== CTHT_0066510 (Imidazoleglycerol-phosphate dehydratase) in Chaetomium thermophilum ==

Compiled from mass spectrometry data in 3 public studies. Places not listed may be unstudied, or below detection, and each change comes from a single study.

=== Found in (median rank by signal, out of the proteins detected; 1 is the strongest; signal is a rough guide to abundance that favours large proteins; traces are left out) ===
* cultured cells  no. 700 of 5000 (1 study)
* mycelium  no. 2100 of 3700 (1 study)

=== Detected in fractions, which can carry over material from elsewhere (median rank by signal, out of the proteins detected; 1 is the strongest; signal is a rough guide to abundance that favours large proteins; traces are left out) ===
* cultured cells, high-molecular-weight SEC fractions  no. 320 of 3000 (1 study)